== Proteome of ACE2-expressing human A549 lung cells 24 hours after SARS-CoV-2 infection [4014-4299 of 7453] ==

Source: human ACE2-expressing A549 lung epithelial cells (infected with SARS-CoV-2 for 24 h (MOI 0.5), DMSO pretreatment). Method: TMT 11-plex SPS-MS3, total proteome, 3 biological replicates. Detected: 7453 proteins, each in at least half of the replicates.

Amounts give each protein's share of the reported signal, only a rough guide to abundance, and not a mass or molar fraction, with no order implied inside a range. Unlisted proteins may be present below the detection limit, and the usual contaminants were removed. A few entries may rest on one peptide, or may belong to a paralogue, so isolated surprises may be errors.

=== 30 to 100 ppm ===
symbol	description	matched_species
3a	ORF3a protein	Severe acute respiratory syndrome coronavirus 2
6	ORF6 protein	Severe acute respiratory syndrome coronavirus 2
ABCA3	Phospholipid-transporting ATPase ABCA3	Homo sapiens
ABCB7	Iron-sulfur clusters transporter ABCB7, mitochondrial	Homo sapiens
ABCG2	Broad substrate specificity ATP-binding cassette transporter ABCG2	Homo sapiens
ACTR3B	Actin-related protein 3B	Homo sapiens
AGPAT1	1-acyl-sn-glycerol-3-phosphate acyltransferase alpha	Homo sapiens
ALAD	Delta-aminolevulinic acid dehydratase	Homo sapiens
AMZ2	Archaemetzincin-2	Homo sapiens
ANKMY2	Ankyrin repeat and MYND domain-containing protein 2	Homo sapiens
ANKRD52	Serine/threonine-protein phosphatase 6 regulatory ankyrin repeat subunit C	Homo sapiens
ARHGEF40	Rho guanine nucleotide exchange factor 40	Homo sapiens
ARL2	ADP-ribosylation factor-like protein 2	Homo sapiens
ARPP19	cAMP-regulated phosphoprotein 19	Homo sapiens
ATG5	Autophagy protein 5	Homo sapiens
ATG9A	Autophagy-related protein 9A	Homo sapiens
ATP6V1G1	V-type proton ATPase subunit G 1	Homo sapiens
ATRN	Attractin	Homo sapiens
AUH	Methylglutaconyl-CoA hydratase, mitochondrial	Homo sapiens
AVEN	Cell death regulator Aven	Homo sapiens
BACC1	BPTF-associated chromatin complex component 1	Homo sapiens
BCAS3	BCAS3 microtubule associated cell migration factor	Homo sapiens
BECN1	Beclin-1	Homo sapiens
BRCC3	Lys-63-specific deubiquitinase BRCC36	Homo sapiens
BRD8	Bromodomain-containing protein 8	Homo sapiens
BUB1B	Mitotic checkpoint serine/threonine-protein kinase BUB1 beta	Homo sapiens
C18orf21	UPF0711 protein C18orf21	Homo sapiens
C2CD5	C2 domain-containing protein 5	Homo sapiens
CAAP1	Caspase activity and apoptosis inhibitor 1	Homo sapiens
CAMK2G	Calcium/calmodulin-dependent protein kinase type II subunit gamma	Homo sapiens
CARNMT1	Carnosine N-methyltransferase	Homo sapiens
CASC3	Protein CASC3	Homo sapiens
CCDC43	Coiled-coil domain-containing protein 43	Homo sapiens
CCDC57	Coiled-coil domain-containing protein 57	Homo sapiens
CD81	CD81 antigen	Homo sapiens
CDK13	Cyclin-dependent kinase 13	Homo sapiens
CDK9	Cyclin-dependent kinase 9	Homo sapiens
CDKN2AIPNL	CDKN2AIP N-terminal-like protein	Homo sapiens
CEBPB	CCAAT/enhancer-binding protein beta	Homo sapiens
CENPB	Major centromere autoantigen B	Homo sapiens
CEP131	Centrosomal protein of 131 kDa	Homo sapiens
CEP170B	Centrosomal protein of 170 kDa protein B	Homo sapiens
CHCHD1	Small ribosomal subunit protein mS37	Homo sapiens
CHD6	Chromodomain-helicase-DNA-binding protein 6	Homo sapiens
CLIC5	Chloride intracellular channel protein 5	Homo sapiens
CMIP	C-Maf-inducing protein	Homo sapiens
CNOT4	CCR4-NOT transcription complex subunit 4	Homo sapiens
COBLL1	Cordon-bleu protein-like 1	Homo sapiens
COG8	Conserved oligomeric Golgi complex subunit 8	Homo sapiens
COMMD2	COMM domain-containing protein 2	Homo sapiens
COMMD8	COMM domain-containing protein 8	Homo sapiens
COPS7B	COP9 signalosome complex subunit 7b	Homo sapiens
CRBN	Protein cereblon	Homo sapiens
CRYZL1	Quinone oxidoreductase-like protein 1	Homo sapiens
CST3	Cystatin-C	Homo sapiens
CTSL	Procathepsin L	Homo sapiens
CXADR	Coxsackievirus and adenovirus receptor	Homo sapiens
CYTH3	Cytohesin-3	Homo sapiens
DCTN5	Dynactin subunit 5	Homo sapiens
DDI2	Protein DDI1 homolog 2	Homo sapiens
DHPS	Deoxyhypusine synthase	Homo sapiens
DHTKD1	2-oxoadipate dehydrogenase complex component E1	Homo sapiens
DMAP1	DNA methyltransferase 1-associated protein 1	Homo sapiens
DNAJB14	DnaJ homolog subfamily B member 14	Homo sapiens
DNAJC17	DnaJ homolog subfamily C member 17	Homo sapiens
DOCK1	Dedicator of cytokinesis protein 1	Homo sapiens
DOCK9	Dedicator of cytokinesis protein 9	Homo sapiens
DPH5	Diphthine methyl ester synthase	Homo sapiens
DUSP12	Dual specificity protein phosphatase 12	Homo sapiens
EIF4ENIF1	Eukaryotic translation initiation factor 4E transporter	Homo sapiens
ELOA	Elongin-A	Homo sapiens
ELP2	Elongator complex protein 2	Homo sapiens
EP400	E1A-binding protein p400	Homo sapiens
EPB41	Protein 4.1	Homo sapiens
EPHB4	Ephrin type-B receptor 4	Homo sapiens
EPM2AIP1	EPM2A-interacting protein 1	Homo sapiens
EPN2	Epsin-2	Homo sapiens
ERAL1	GTPase Era, mitochondrial	Homo sapiens
ERBB2	Receptor tyrosine-protein kinase erbB-2	Homo sapiens
ERCC3	General transcription and DNA repair factor IIH helicase/translocase subunit XPB	Homo sapiens
ERF	ETS domain-containing transcription factor ERF	Homo sapiens
ETNK1	Ethanolamine kinase 1	Homo sapiens
EZH1	Histone-lysine N-methyltransferase EZH1	Homo sapiens
EZH2	Histone-lysine N-methyltransferase EZH2	Homo sapiens
FAM210A	Protein FAM210A	Homo sapiens
FASTKD5	FAST kinase domain-containing protein 5, mitochondrial	Homo sapiens
FDX1	Adrenodoxin, mitochondrial	Homo sapiens
FERMT1	Fermitin family homolog 1	Homo sapiens
GALNS	N-acetylgalactosamine-6-sulfatase	Homo sapiens
GCC1	GRIP and coiled-coil domain-containing protein 1	Homo sapiens
GCSH	Glycine cleavage system H protein, mitochondrial	Homo sapiens
GDA	Guanine deaminase	Homo sapiens
GGA3	ADP-ribosylation factor-binding protein GGA3	Homo sapiens
GID8	Glucose-induced degradation protein 8 homolog	Homo sapiens
GIGYF1	GRB10-interacting GYF protein 1	Homo sapiens
GPS2	G protein pathway suppressor 2	Homo sapiens
GSPT2	Eukaryotic peptide chain release factor GTP-binding subunit ERF3B	Homo sapiens
GTF2A2	Transcription initiation factor IIA subunit 2	Homo sapiens
HEATR5B	HEAT repeat-containing protein 5B	Homo sapiens
HEATR6	HEAT repeat-containing protein 6	Homo sapiens
HERC2	E3 ubiquitin-protein ligase HERC2	Homo sapiens
HIF1AN	Hypoxia-inducible factor 1-alpha inhibitor	Homo sapiens
HMGCLL1	3-hydroxy-3-methylglutaryl-CoA lyase, cytoplasmic	Homo sapiens
HSPG2	Basement membrane-specific heparan sulfate proteoglycan core protein	Homo sapiens
HUS1	Checkpoint protein HUS1	Homo sapiens
IBA57	Iron-sulfur cluster assembly factor IBA57, mitochondrial	Homo sapiens
INTS14	Integrator complex subunit 14	Homo sapiens
IQGAP2	Ras GTPase-activating-like protein IQGAP2	Homo sapiens
ISG15	Ubiquitin-like protein ISG15	Homo sapiens
KDM4B	Lysine-specific demethylase 4B	Homo sapiens
KIN	DNA/RNA-binding protein KIN17	Homo sapiens
LAMP2	Lysosome-associated membrane glycoprotein 2	Homo sapiens
LAMTOR5	Ragulator complex protein LAMTOR5	Homo sapiens
LIMD1	LIM domain-containing protein 1	Homo sapiens
LMF2	Lipase maturation factor 2	Homo sapiens
LPIN1	Phosphatidate phosphatase LPIN1	Homo sapiens
LRRC8A	Volume-regulated anion channel subunit LRRC8A	Homo sapiens
LRWD1	Leucine-rich repeat and WD repeat-containing protein 1	Homo sapiens
LTBR	Tumor necrosis factor receptor superfamily member 3	Homo sapiens
LTN1	E3 ubiquitin-protein ligase listerin	Homo sapiens
MAP3K20	Mitogen-activated protein kinase kinase kinase 20	Homo sapiens
MEA1	Male-enhanced antigen 1	Homo sapiens
MED1	Mediator of RNA polymerase II transcription subunit 1	Homo sapiens
METTL1	tRNA (guanine-N(7)-)-methyltransferase	Homo sapiens
MFAP3L	Microfibrillar-associated protein 3-like	Homo sapiens
MGMT	Methylated-DNA--protein-cysteine methyltransferase	Homo sapiens
MICALL1	MICAL-like protein 1	Homo sapiens
MLKL	Mixed lineage kinase domain-like protein	Homo sapiens
MOB4	MOB-like protein phocein	Homo sapiens
MOCS3	Adenylyltransferase and sulfurtransferase MOCS3	Homo sapiens
MOV10	Helicase MOV-10	Homo sapiens
MPI	Mannose-6-phosphate isomerase	Homo sapiens
MPZL1	Myelin protein zero-like protein 1	Homo sapiens
MRI1	Methylthioribose-1-phosphate isomerase	Homo sapiens
MRPL19	Large ribosomal subunit protein bL19m	Homo sapiens
MRPL21	Large ribosomal subunit protein bL21m	Homo sapiens
MRPL34	Large ribosomal subunit protein bL34m	Homo sapiens
MRPL35	Large ribosomal subunit protein bL35m	Homo sapiens
MTARC2	Mitochondrial amidoxime reducing component 2	Homo sapiens
MTG1	Mitochondrial ribosome-associated GTPase 1	Homo sapiens
MTIF3	Translation initiation factor IF-3, mitochondrial	Homo sapiens
MTMR1	Phosphatidylinositol-3-phosphate phosphatase MTMR1	Homo sapiens
MTRES1	Mitochondrial transcription rescue factor 1	Homo sapiens
MYO1D	Unconventional myosin-Id	Homo sapiens
NAA30	N-alpha-acetyltransferase 30	Homo sapiens
NAA40	N-alpha-acetyltransferase 40	Homo sapiens
NAPB	Beta-soluble NSF attachment protein	Homo sapiens
NARS2	Asparaginyl-tRNA synthetase	Homo sapiens
NDC80	Kinetochore protein NDC80 homolog	Homo sapiens
NDUFA11	NADH dehydrogenase [ubiquinone] 1 alpha subcomplex subunit 11	Homo sapiens
NDUFA13	NADH dehydrogenase [ubiquinone] 1 alpha subcomplex subunit 13	Homo sapiens
NDUFA6	NADH dehydrogenase [ubiquinone] 1 alpha subcomplex subunit 6	Homo sapiens
NEBL	Nebulette	Homo sapiens
NEDD4L	E3 ubiquitin-protein ligase NEDD4-like	Homo sapiens
NF1	Neurofibromin	Homo sapiens
NFATC2IP	NFATC2-interacting protein	Homo sapiens
NFX1	Transcriptional repressor NF-X1	Homo sapiens
NFYC	Nuclear transcription factor Y subunit gamma	Homo sapiens
NIPBL	Nipped-B-like protein	Homo sapiens
NOA1	Nitric oxide-associated protein 1	Homo sapiens
NOC4L	Nucleolar complex protein 4 homolog	Homo sapiens
NOL10	Nucleolar protein 10	Homo sapiens
NVL	Nuclear valosin-containing protein-like	Homo sapiens
OARD1	ADP-ribose glycohydrolase OARD1	Homo sapiens
OCLN	Occludin	Homo sapiens
PCYT1B	Choline-phosphate cytidylyltransferase B	Homo sapiens
PHF10	PHD finger protein 10	Homo sapiens
PHF23	PHD finger protein 23	Homo sapiens
PI4KA	Phosphatidylinositol 4-kinase alpha	Homo sapiens
PIK3CB	Phosphatidylinositol 4,5-bisphosphate 3-kinase catalytic subunit beta isoform	Homo sapiens
PIK3R4	Phosphoinositide 3-kinase regulatory subunit 4	Homo sapiens
PLCB4	1-phosphatidylinositol 4,5-bisphosphate phosphodiesterase beta-4	Homo sapiens
PLD6	Mitochondrial cardiolipin hydrolase	Homo sapiens
PNMA2	Paraneoplastic antigen Ma2	Homo sapiens
POGLUT3	Protein O-glucosyltransferase 3	Homo sapiens
POLR2J	DNA-directed RNA polymerase II subunit RPB11-a	Homo sapiens
POLR3D	DNA-directed RNA polymerase III subunit RPC4	Homo sapiens
PPP2R5E	Serine/threonine-protein phosphatase 2A 56 kDa regulatory subunit epsilon isoform	Homo sapiens
PPP3CB	Serine/threonine-protein phosphatase 2B catalytic subunit beta isoform	Homo sapiens
PPT1	Palmitoyl-protein thioesterase 1	Homo sapiens
PRAMEF20	PRAME family member 20	Homo sapiens
PRKD1	Serine/threonine-protein kinase D1	Homo sapiens
PRKD2	Serine/threonine-protein kinase D2	Homo sapiens
PTDSS2	Phosphatidylserine synthase 2	Homo sapiens
PTPRJ	Receptor-type tyrosine-protein phosphatase eta	Homo sapiens
PVR	Poliovirus receptor	Homo sapiens
PYURF	Protein preY, mitochondrial	Homo sapiens
RAB13	Ras-related protein Rab-13	Homo sapiens
RAB31	Ras-related protein Rab-31	Homo sapiens
RAB3B	Ras-related protein Rab-3B	Homo sapiens
RAB5A	Ras-related protein Rab-5A	Homo sapiens
RABGEF1	Rab5 GDP/GTP exchange factor	Homo sapiens
RABGGTB	Geranylgeranyl transferase type-2 subunit beta	Homo sapiens
RASAL2	Ras GTPase-activating protein nGAP	Homo sapiens
RBBP5	Retinoblastoma-binding protein 5	Homo sapiens
RBBP9	Serine hydrolase RBBP9	Homo sapiens
RBM45	RNA-binding protein 45	Homo sapiens
REEP4	Receptor expression-enhancing protein 4	Homo sapiens
REPIN1	DNA-binding protein REPIN1	Homo sapiens
RETREG3	Reticulophagy regulator 3	Homo sapiens
RHBDD2	Rhomboid domain-containing protein 2	Homo sapiens
RIGI	Antiviral innate immune response receptor RIG-I	Homo sapiens
RIOK3	Serine/threonine-protein kinase RIO3	Homo sapiens
RIOX1	Ribosomal oxygenase 1	Homo sapiens
RPUSD3	Mitochondrial mRNA pseudouridine synthase RPUSD3	Homo sapiens
RRAS2	Ras-related protein R-Ras2	Homo sapiens
RWDD1	RWD domain-containing protein 1	Homo sapiens
SARG	Specifically androgen-regulated gene protein	Homo sapiens
SCAF4	SR-related and CTD-associated factor 4	Homo sapiens
SDAD1	Protein SDA1 homolog	Homo sapiens
SEC61B	Protein transport protein Sec61 subunit beta	Homo sapiens
SFT2D3	Vesicle transport protein SFT2C	Homo sapiens
SGTB	Small glutamine-rich tetratricopeptide repeat-containing protein beta	Homo sapiens
SLC23A2	Solute carrier family 23 member 2	Homo sapiens
SLC26A2	Sulfate transporter	Homo sapiens
SLC35F6	Solute carrier family 35 member F6	Homo sapiens
SLU7	Pre-mRNA-splicing factor SLU7	Homo sapiens
SMPD4	Sphingomyelin phosphodiesterase 4	Homo sapiens
SNAPIN	SNARE-associated protein Snapin	Homo sapiens
SNX4	Sorting nexin-4	Homo sapiens
SOS1	Son of sevenless homolog 1	Homo sapiens
SPAG5	Sperm-associated antigen 5	Homo sapiens
SPIN1	Spindlin-1	Homo sapiens
SPNS1	Protein spinster homolog 1	Homo sapiens
SRR	Serine racemase	Homo sapiens
STON2	Stonin-2	Homo sapiens
STX6	Syntaxin-6	Homo sapiens
SUN2	SUN domain-containing protein 2	Homo sapiens
SYF2	Pre-mRNA-splicing factor SYF2	Homo sapiens
SYNGR2	Synaptogyrin-2	Homo sapiens
TAF4	Transcription initiation factor TFIID subunit 4	Homo sapiens
TANC1	Protein TANC1	Homo sapiens
TANK	TRAF family member-associated NF-kappa-B activator	Homo sapiens
TARS3	Threonine--tRNA ligase 2, cytoplasmic	Homo sapiens
TBCC	Tubulin-specific chaperone C	Homo sapiens
TFE3	Transcription factor E3	Homo sapiens
TFIP11	Tuftelin-interacting protein 11	Homo sapiens
TGFBI	Transforming growth factor-beta-induced protein ig-h3	Homo sapiens
TIMELESS	Protein timeless homolog	Homo sapiens
TIMM10	Mitochondrial import inner membrane translocase subunit Tim10	Homo sapiens
TIMM23	Mitochondrial import inner membrane translocase subunit Tim23	Homo sapiens
TIMM8A	Mitochondrial import inner membrane translocase subunit Tim8 A	Homo sapiens
TMEM126A	Transmembrane protein 126A	Homo sapiens
TMEM19	Transmembrane protein 19	Homo sapiens
TMEM201	Transmembrane protein 201	Homo sapiens
TMEM41B	Transmembrane protein 41B	Homo sapiens
TNIP1	TNFAIP3-interacting protein 1	Homo sapiens
TOMM6	Mitochondrial import receptor subunit TOM6 homolog	Homo sapiens
TPX2	Targeting protein for Xklp2	Homo sapiens
TRAPPC11	Trafficking protein particle complex subunit 11	Homo sapiens
TRIM26	Tripartite motif-containing protein 26	Homo sapiens
TSC2	Tuberin	Homo sapiens
TSEN34	tRNA-splicing endonuclease subunit Sen34	Homo sapiens
TSPYL5	Testis-specific Y-encoded-like protein 5	Homo sapiens
TSSC4	U5 small nuclear ribonucleoprotein TSSC4	Homo sapiens
TTF2	Transcription termination factor 2	Homo sapiens
TTI2	TELO2-interacting protein 2	Homo sapiens
TTYH3	Protein tweety homolog 3	Homo sapiens
TUT7	Terminal uridylyltransferase 7	Homo sapiens
UAP1L1	UDP-N-acetylhexosamine pyrophosphorylase-like protein 1	Homo sapiens
UBAC2	Ubiquitin-associated domain-containing protein 2	Homo sapiens
UBE2C	Ubiquitin-conjugating enzyme E2 C	Homo sapiens
UBE2S	Ubiquitin-conjugating enzyme E2 S	Homo sapiens
UBE4A	Ubiquitin conjugation factor E4 A	Homo sapiens
UCK2	Uridine-cytidine kinase 2	Homo sapiens
UFSP2	Ufm1-specific protease 2	Homo sapiens
UIMC1	BRCA1-A complex subunit RAP80	Homo sapiens
UQCC1	Ubiquinol-cytochrome c reductase complex assembly factor 1	Homo sapiens
UQCC2	Ubiquinol-cytochrome c reductase complex assembly factor 2	Homo sapiens
USE1	Vesicle transport protein USE1	Homo sapiens
UXT	Protein UXT	Homo sapiens
VEZT	Vezatin	Homo sapiens
VPS41	Vacuolar protein sorting-associated protein 41 homolog	Homo sapiens
VSIR	V-type immunoglobulin domain-containing suppressor of T-cell activation	Homo sapiens
VTI1A	Vesicle transport through interaction with t-SNAREs homolog 1A	Homo sapiens
WDFY1	WD repeat and FYVE domain-containing protein 1	Homo sapiens
WDR62	WD repeat-containing protein 62	Homo sapiens
WDR81	WD repeat-containing protein 81	Homo sapiens
YEATS4	YEATS domain-containing protein 4	Homo sapiens
YIPF3	Protein YIPF3	Homo sapiens
YIPF6	Protein YIPF6	Homo sapiens
YTHDF2	YTH domain-containing family protein 2	Homo sapiens
ZFAND6	AN1-type zinc finger protein 6	Homo sapiens
ZFP91	E3 ubiquitin-protein ligase ZFP91	Homo sapiens
ZNF277	Zinc finger protein 277	Homo sapiens
ZNFX1	NFX1-type zinc finger-containing protein 1	Homo sapiens